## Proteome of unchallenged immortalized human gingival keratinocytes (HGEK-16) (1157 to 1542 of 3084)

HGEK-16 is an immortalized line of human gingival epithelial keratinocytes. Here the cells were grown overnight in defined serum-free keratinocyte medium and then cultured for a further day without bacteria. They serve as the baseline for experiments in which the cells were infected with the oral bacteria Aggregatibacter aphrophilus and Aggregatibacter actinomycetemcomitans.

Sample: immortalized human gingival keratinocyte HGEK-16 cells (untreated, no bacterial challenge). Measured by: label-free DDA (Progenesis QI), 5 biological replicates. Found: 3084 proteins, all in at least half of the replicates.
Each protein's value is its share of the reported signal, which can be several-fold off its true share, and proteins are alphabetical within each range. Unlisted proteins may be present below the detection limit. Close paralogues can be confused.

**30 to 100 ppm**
gene_name	protein
ABCF1	ATP-binding cassette sub-family F member 1
ABHD14B	Putative protein-lysine deacylase ABHD14B
ABI1	Abl interactor 1
ACAD9	Complex I assembly factor ACAD9, mitochondrial
ACADM	Medium-chain specific acyl-CoA dehydrogenase, mitochondrial
ACADVL	Very long-chain specific acyl-CoA dehydrogenase, mitochondrial
ACOT9	Acyl-coenzyme A thioesterase 9, mitochondrial
ACSS2	Acetyl-coenzyme A synthetase, cytoplasmic
ADA	Adenosine deaminase
ADAR	Double-stranded RNA-specific adenosine deaminase
ADPRHL2	Poly(ADP-ribose) glycohydrolase ARH3
AFG3L2	Mitochondrial inner membrane m-AAA protease component AFG3L2
AGFG1	Arf-GAP domain and FG repeat-containing protein 1
AK4	Adenylate kinase 4, mitochondrial
AKR7A2	Aflatoxin B1 aldehyde reductase member 2
ALG5	Dolichyl-phosphate beta-glucosyltransferase
AP1M1	AP-1 complex subunit mu-1
AP2M1	AP-2 complex subunit mu
ARF6	ADP-ribosylation factor 6
ARFGAP2	ADP-ribosylation factor GTPase-activating protein 2
ARFIP1	Arfaptin-1
ARHGDIB	Rho GDP-dissociation inhibitor 2
ARL3	ADP-ribosylation factor-like protein 3
ARPC5	Actin-related protein 2/3 complex subunit 5
ASPH	Aspartyl/asparaginyl beta-hydroxylase
ASS1	Argininosuccinate synthase
ATAD1	Outer mitochondrial transmembrane helix translocase
ATAD3A	ATPase family AAA domain-containing protein 3A
ATP2B4/ATP2B2	Plasma membrane calcium-transporting ATPase 4
ATP5IF1	ATPase inhibitor, mitochondrial
ATP6V0D1	V-type proton ATPase subunit d 1
ATP6V1E1	V-type proton ATPase subunit E 1
ATP6V1H	V-type proton ATPase subunit H
BCAM	Basal cell adhesion molecule
BCLAF1	Bcl-2-associated transcription factor 1
BDH2	3-hydroxybutyrate dehydrogenase type 2
BID	BH3-interacting domain death agonist
BRK1	Protein BRICK1
BST2	Bone marrow stromal antigen 2
C1orf123	UPF0587 protein C1orf123
C7orf50	Cholesin
CA2	Carbonic anhydrase 2
CARS1	Cysteine--tRNA ligase, cytoplasmic
CAT	Catalase
CBFB	Core-binding factor subunit beta
CCAR1	Cell division cycle and apoptosis regulator protein 1
CCDC47	PAT complex subunit CCDC47
CD82	CD82 antigen
CD99	CD99 antigen
CDC5L	Cell division cycle 5-like protein
CDH3	Cadherin-3
CERS2	Ceramide synthase 2
CHD4	Chromodomain-helicase-DNA-binding protein 4
CHTOP	Chromatin target of PRMT1 protein
CIRBP	Cold-inducible RNA-binding protein
CISD1	CDGSH iron-sulfur domain-containing protein 1
CISD2	CDGSH iron-sulfur domain-containing protein 2
CKAP5	Cytoskeleton-associated protein 5
CNIH4	Protein cornichon homolog 4
COASY	Bifunctional coenzyme A synthase
COPE	Coatomer subunit epsilon
COPG1	Coatomer subunit gamma-1
COPS2	COP9 signalosome complex subunit 2
COPS3	COP9 signalosome complex subunit 3
COX7A2L	Cytochrome c oxidase subunit 7A-related protein, mitochondrial
CPNE3	Copine-3
CPSF6	Cleavage and polyadenylation specificity factor subunit 6
CREB1	Cyclic AMP-responsive element-binding protein 1
CRK	Adapter molecule crk
CRYZ	Quinone oxidoreductase
CSTF1	Cleavage stimulation factor subunit 1
CSTF3	Cleavage stimulation factor subunit 3
CTBP1	C-terminal-binding protein 1
CTPS1	CTP synthase 1
CTSZ	Cathepsin Z
CUTA	Protein CutA
CYB5A	Cytochrome b5
CYCS	Cytochrome c
CYFIP1	Cytoplasmic FMR1-interacting protein 1
DAPK3	Death-associated protein kinase 3
DAZAP1	DAZ-associated protein 1
DCTN1	Dynactin subunit 1
DDB1	DNA damage-binding protein 1
DDX18	ATP-dependent RNA helicase DDX18
DDX19A	ATP-dependent RNA helicase DDX19A
DDX27	Probable ATP-dependent RNA helicase DDX27
DEGS1	Sphingolipid delta(4)-desaturase DES1
DENR	Density-regulated protein
DGKA	Diacylglycerol kinase alpha
DHCR24	Delta(24)-sterol reductase
DNAJC7	DnaJ homolog subfamily C member 7
DNM2	Dynamin-2
DR1	Protein Dr1
DRG1	Developmentally-regulated GTP-binding protein 1
DSG3	Desmoglein-3
DST	Dystonin
DUSP3	Dual specificity protein phosphatase 3
EBNA1BP2	Probable rRNA-processing protein EBP2
EEF1E1	Eukaryotic translation elongation factor 1 epsilon-1
EFNB1	Ephrin-B1
EHD2	EH domain-containing protein 2
EIF2AK2	Interferon-induced, double-stranded RNA-activated protein kinase
EIF3M	Eukaryotic translation initiation factor 3 subunit M
ELOB	Elongin-B
ENOPH1	Enolase-phosphatase E1
EPB41L2	Band 4.1-like protein 2
EPS8L2	Epidermal growth factor receptor kinase substrate 8-like protein 2
ERGIC1	Endoplasmic reticulum-Golgi intermediate compartment protein 1
ERLIN1	Erlin-1
ERLIN2	Erlin-2
ETHE1	Persulfide dioxygenase ETHE1, mitochondrial
F3	Tissue factor
FAM160B1	Protein FAM160B1
FAM162A	Protein FAM162A
FAM83H	Protein FAM83H
FARSA	Phenylalanine--tRNA ligase alpha subunit
FBL	rRNA 2'-O-methyltransferase fibrillarin
FBXO2	F-box only protein 2
FIP1L1	Pre-mRNA 3'-end-processing factor FIP1
FKBP10	Peptidyl-prolyl cis-trans isomerase FKBP10
FKBP8	Peptidyl-prolyl cis-trans isomerase FKBP8
FLII	Protein flightless-1 homolog
FTSJ3	pre-rRNA 2'-O-ribose RNA methyltransferase FTSJ3
FXN	Frataxin, mitochondrial
GCN1	Stalled ribosome sensor GCN1
GDI1	Rab GDP dissociation inhibitor alpha
GFPT1/GFPT2	Glutamine--fructose-6-phosphate aminotransferase [isomerizing] 1
GIGYF2	GRB10-interacting GYF protein 2
GLS	Glutaminase kidney isoform, mitochondrial
GNAI2	Guanine nucleotide-binding protein G(i) subunit alpha-2
GPRC5A	Retinoic acid-induced protein 3
GRB2	Growth factor receptor-bound protein 2
GSK3B	Glycogen synthase kinase-3 beta
GSR	Glutathione reductase, mitochondrial
GSS	Glutathione synthetase
GTF2I	General transcription factor II-I
GYG1	Glycogenin-1
HACD3	Very-long-chain (3R)-3-hydroxyacyl-CoA dehydratase 3
HDGFL2	Hepatoma-derived growth factor-related protein 2
HEBP2	Heme-binding protein 2
HGS	Hepatocyte growth factor-regulated tyrosine kinase substrate
HIBADH	3-hydroxyisobutyrate dehydrogenase, mitochondrial
HINT2	Adenosine 5'-monophosphoramidase HINT2
HMGA2	High mobility group protein HMGI-C
HOMER3	Homer protein homolog 3
HP1BP3	Heterochromatin protein 1-binding protein 3
HSBP1	Heat shock factor-binding protein 1
HSPA4L	Heat shock 70 kDa protein 4L
IARS2	Isoleucine--tRNA ligase, mitochondrial
IDH3A	Isocitrate dehydrogenase [NAD] subunit alpha, mitochondrial
IFIT1	Antiviral innate immune response effector IFIT1
IL18	Interleukin-18
IL1RN	Interleukin-1 receptor antagonist protein
IMPA1	Inositol monophosphatase 1
IPO9	Importin-9
IRF2BP2	Interferon regulatory factor 2-binding protein 2
IRF6	Interferon regulatory factor 6
ITPA	Inosine triphosphate pyrophosphatase
KLC1	Kinesin light chain 1
KLC3	Kinesin light chain 3
KRT3	Keratin, type II cytoskeletal 3
LAMB1	Laminin subunit beta-1
LAMTOR3	Ragulator complex protein LAMTOR3
LGALS3BP	Galectin-3-binding protein
LRPAP1	Alpha-2-macroglobulin receptor-associated protein
LSM1	U6 snRNA-associated Sm-like protein LSm1
LSM3	U6 snRNA-associated Sm-like protein LSm3
LSM8	U6 snRNA-associated Sm-like protein LSm8
LSS	Lanosterol synthase
LUC7L2	Putative RNA-binding protein Luc7-like 2
LZIC	Protein LZIC
M6PR	Cation-dependent mannose-6-phosphate receptor
MANF	Mesencephalic astrocyte-derived neurotrophic factor
MAP1LC3B/MAP1LC3B2	Microtubule-associated protein 1 light chain 3 beta
MAP2K2	Dual specificity mitogen-activated protein kinase kinase 2
MCTS2/MCTS1	Malignant T-cell-amplified sequence 2
MESD	LRP chaperone MESD
MKI67	Proliferation marker protein Ki-67
MLEC	Malectin
MOGS	Mannosyl-oligosaccharide glucosidase
MP68	6.8 kDa mitochondrial proteolipid
MRI1	Methylthioribose-1-phosphate isomerase
MRPL13	Large ribosomal subunit protein uL13m
MRPL4	Large ribosomal subunit protein uL4m
MRPL49	Large ribosomal subunit protein mL49
MRPS16	Small ribosomal subunit protein bS16m
MRTO4	mRNA turnover protein 4 homolog
MTHFD2	Bifunctional methylenetetrahydrofolate dehydrogenase/cyclohydrolase, mitochondrial
MTPN	Myotrophin
MTREX	Exosome RNA helicase MTR4
MYG1	MYG1 exonuclease
MYL6B	Myosin light chain 6B
NAA10	N-alpha-acetyltransferase 10
NAA15/NAA16	N-alpha-acetyltransferase 15, NatA auxiliary subunit
NAA50	N-alpha-acetyltransferase 50
NAGK	N-acetyl-D-glucosamine kinase
NDUFA2	NADH dehydrogenase [ubiquinone] 1 alpha subcomplex subunit 2
NDUFA5	NADH dehydrogenase [ubiquinone] 1 alpha subcomplex subunit 5
NDUFAB1	Acyl carrier protein, mitochondrial
NDUFB4	NADH dehydrogenase [ubiquinone] 1 beta subcomplex subunit 4
NDUFB9	NADH dehydrogenase [ubiquinone] 1 beta subcomplex subunit 9
NDUFS1	NADH-ubiquinone oxidoreductase 75 kDa subunit, mitochondrial
NDUFS3	NADH dehydrogenase [ubiquinone] iron-sulfur protein 3, mitochondrial
NDUFS4	NADH dehydrogenase [ubiquinone] iron-sulfur protein 4, mitochondrial
NDUFV2	NADH dehydrogenase [ubiquinone] flavoprotein 2, mitochondrial
NENF	Neudesin
NHP2	H/ACA ribonucleoprotein complex subunit 2
NIF3L1	NIF3-like protein 1
NIFK	MKI67 FHA domain-interacting nucleolar phosphoprotein
NIPSNAP1	Protein NipSnap homolog 1
NNT	NAD(P) transhydrogenase, mitochondrial
NOP2	28S rRNA (cytosine(4447)-C(5))-methyltransferase
NPTN	Neuroplastin
NRAS	GTPase NRas
NRDC	Nardilysin
NSDHL	Sterol-4-alpha-carboxylate 3-dehydrogenase, decarboxylating
NUDCD2	NudC domain-containing protein 2
NUDT1	Oxidized purine nucleoside triphosphate hydrolase
NUDT21	Cleavage and polyadenylation specificity factor subunit 5
NUMA1	Nuclear mitotic apparatus protein 1
NUP43	Nucleoporin Nup43
OGA	Protein O-GlcNAcase
OPTN	Optineurin
OSTF1	Osteoclast-stimulating factor 1
OXSR1	Serine/threonine-protein kinase OSR1
P4HA2	Prolyl 4-hydroxylase subunit alpha-2
PAFAH1B3	Platelet-activating factor acetylhydrolase IB subunit alpha1
PAPSS1	Bifunctional 3'-phosphoadenosine 5'-phosphosulfate synthase 1
PCK2	Phosphoenolpyruvate carboxykinase [GTP], mitochondrial
PCYOX1	Prenylcysteine oxidase 1
PDCD4/SETX	Programmed cell death protein 4
PDHA1	Pyruvate dehydrogenase E1 component subunit alpha, somatic form, mitochondrial
PDLIM4	PDZ and LIM domain protein 4
PDXDC1	Pyridoxal-dependent decarboxylase domain-containing protein 1
PDXK	Pyridoxal kinase
PEX14	Peroxisomal membrane protein PEX14
PFAS	Phosphoribosylformylglycinamidine synthase
PFKL	ATP-dependent 6-phosphofructokinase, liver type
PGM1	Phosphoglucomutase-1
PHGDH	D-3-phosphoglycerate dehydrogenase
PI4K2A	Phosphatidylinositol 4-kinase type 2-alpha
PIN1	Peptidyl-prolyl cis-trans isomerase NIMA-interacting 1
PITHD1	PITH domain-containing protein 1
PITPNA	Phosphatidylinositol transfer protein alpha isoform
PLOD1	Procollagen-lysine,2-oxoglutarate 5-dioxygenase 1
PML	Protein PML
PMM2	Phosphomannomutase 2
PNPO	Pyridoxine-5'-phosphate oxidase
POLR1G	DNA-directed RNA polymerase I subunit RPA34
POLR2B	DNA-directed RNA polymerase II subunit RPB2
POLR2H	DNA-directed RNA polymerases I, II, and III subunit RPABC3
PON2	Serum paraoxonase/arylesterase 2
POR	NADPH--cytochrome P450 reductase
PPIC	Peptidyl-prolyl cis-trans isomerase C
PPL	Periplakin
PPP1CA	Serine/threonine-protein phosphatase PP1-alpha catalytic subunit
PPP1R13L	RelA-associated inhibitor
PPP1R2	Protein phosphatase inhibitor 2
PRPF4	U4/U6 small nuclear ribonucleoprotein Prp4
PRPF40A	Pre-mRNA-processing factor 40 homolog A
PRPS2	Ribose-phosphate pyrophosphokinase 2
PSMA4	Proteasome subunit alpha type-4
PSMD10	26S proteasome non-ATPase regulatory subunit 10
PSMD14	26S proteasome non-ATPase regulatory subunit 14
PSMD5	26S proteasome non-ATPase regulatory subunit 5
PSMD8	26S proteasome non-ATPase regulatory subunit 8
PSMD9	26S proteasome non-ATPase regulatory subunit 9
PTK7	Inactive tyrosine-protein kinase 7
PYM1	Partner of Y14 and mago
QARS1	Glutamine--tRNA ligase
QKI	KH domain-containing RNA-binding protein QKI
RAB21	Ras-related protein Rab-21
RAB8A	Ras-related protein Rab-8A
RAD23A	UV excision repair protein RAD23 homolog A
RANBP2	E3 SUMO-protein ligase RanBP2
RANGAP1	Ran GTPase-activating protein 1
RBM17	Splicing factor 45
RBM25	RNA-binding protein 25
RDH11	Retinol dehydrogenase 11
RECQL	ATP-dependent DNA helicase Q1
REEP5	Receptor expression-enhancing protein 5
REXO2	Oligoribonuclease, mitochondrial
RFC2	Replication factor C subunit 2
RPA1	Replication protein A 70 kDa DNA-binding subunit
RPL34	Large ribosomal subunit protein eL34
RPL35A	Large ribosomal subunit protein eL33
RPL7L1	Ribosomal protein uL30-like
RRM1	Ribonucleoside-diphosphate reductase large subunit
RRS1	Ribosome biogenesis regulatory protein homolog
SCFD1	Sec1 family domain-containing protein 1
SCPEP1	Retinoid-inducible serine carboxypeptidase
SDHB/GTF3C1	Succinate dehydrogenase [ubiquinone] iron-sulfur subunit, mitochondrial
SEC14L2	SEC14-like protein 2
SEC22B	Vesicle-trafficking protein SEC22b
SEC24C	Protein transport protein Sec24C
SEC61A1	Protein transport protein Sec61 subunit alpha isoform 1
SEPHS1	Selenide, water dikinase 1
SEPTIN11	Septin-11
SERPINB6	Serpin B6
SERPINE1	Plasminogen activator inhibitor 1
SF3B5	Splicing factor 3B subunit 5
SF3B6	Splicing factor 3B subunit 6
SH3BGRL	Adapter SH3BGRL
SHTN1	Shootin-1
SIGMAR1	Sigma non-opioid intracellular receptor 1
SLC16A3	Monocarboxylate transporter 4
SLC25A11	Mitochondrial 2-oxoglutarate/malate carrier protein
SLC2A1	Solute carrier family 2, facilitated glucose transporter member 1
SMARCA5	SWI/SNF-related matrix-associated actin-dependent regulator of chromatin subfamily A member 5
SMARCC2	SWI/SNF complex subunit SMARCC2
SMC2	Structural maintenance of chromosomes protein 2
SMC3	Structural maintenance of chromosomes protein 3
SMU1	WD40 repeat-containing protein SMU1
SNAP29	Synaptosomal-associated protein 29
SNCA	Alpha-synuclein
SNRNP200	U5 small nuclear ribonucleoprotein 200 kDa helicase
SNRPB/SNRPN	Small nuclear ribonucleoprotein-associated proteins B and B'
SNRPB2	U2 small nuclear ribonucleoprotein B''
SNRPD1	Small nuclear ribonucleoprotein Sm D1
SNX3	Sorting nexin-3
SON	Protein SON
SOX15	Transcription factor SOX-15
SPCS3	Signal peptidase complex subunit 3
SRM	Spermidine synthase
SRP19	Signal recognition particle 19 kDa protein
SRP54	Signal recognition particle subunit SRP54
SRP68	Signal recognition particle subunit SRP68
SRPRB	Signal recognition particle receptor subunit beta
SRSF10	Serine/arginine-rich splicing factor 10
SSRP1	FACT complex subunit SSRP1
STX18	Syntaxin-18
SUCLG1	Succinate--CoA ligase [ADP/GDP-forming] subunit alpha, mitochondrial
SYAP1	Synapse-associated protein 1
TAP1	Antigen peptide transporter 1
TAPBP	Tapasin
TBCB	Tubulin-folding cofactor B
TBL1XR1	F-box-like/WD repeat-containing protein TBL1XR1
TCEA1	Transcription elongation factor A protein 1
THOC3	THO complex subunit 3
THUMPD1	THUMP domain-containing protein 1
TIMM8A	Mitochondrial import inner membrane translocase subunit Tim8 A
TJP1	Tight junction protein 1
TJP2	Tight junction protein 2
TLDC1	TLD domain-containing protein 1
TM9SF3	Transmembrane 9 superfamily member 3
TM9SF4	Transmembrane 9 superfamily member 4
TMBIM1	Protein lifeguard 3
TMX3	Protein disulfide-isomerase TMX3
TNC	Tenascin
TOMM5	Mitochondrial import receptor subunit TOM5 homolog
TOMM70	Mitochondrial import receptor subunit TOM70
TOR1AIP2	Torsin-1A-interacting protein 2
TP63	Tumor protein 63
TPM2	Beta tropomyosin isoform
TPP2	Tripeptidyl-peptidase 2
TRIP10	Cdc42-interacting protein 4
TRIP13	Pachytene checkpoint protein 2 homolog
TRIR	Telomerase RNA component interacting RNase
TRMT112	Multifunctional methyltransferase subunit TRM112-like protein
TSFM	Elongation factor Ts, mitochondrial
TUBB3	Tubulin beta-3 chain
TUBG1	Tubulin gamma-1 chain
TXLNA	Alpha-taxilin
TXN2	Thioredoxin, mitochondrial
TYMP	Thymidine phosphorylase
UAP1	UDP-N-acetylhexosamine pyrophosphorylase
UBA2	SUMO-activating enzyme subunit 2
UBA6	Ubiquitin-like modifier-activating enzyme 6
UBE2C	Ubiquitin-conjugating enzyme E2 C
UBE2H	Ubiquitin-conjugating enzyme E2 H
UBE2M	NEDD8-conjugating enzyme Ubc12
UBTF	Nucleolar transcription factor 1
UMPS	Uridine 5'-monophosphate synthase
UQCRQ	Cytochrome b-c1 complex subunit 8
USO1	General vesicular transport factor p115
USP10	Ubiquitin carboxyl-terminal hydrolase 10
VDAC3	Non-selective voltage-gated ion channel VDAC3
VPS28	Vacuolar protein sorting-associated protein 28 homolog
VPS29	Vacuolar protein sorting-associated protein 29
VRK1	Serine/threonine-protein kinase VRK1
WASHC2C/WASHC2A	WASH complex subunit 2C
XPNPEP1	Xaa-Pro aminopeptidase 1
ZC3HAV1	Zinc finger CCCH-type antiviral protein 1
ZMPSTE24	CAAX prenyl protease 1 homolog
ZNF207	BUB3-interacting and GLEBS motif-containing protein ZNF207
ZNF326	DBIRD complex subunit ZNF326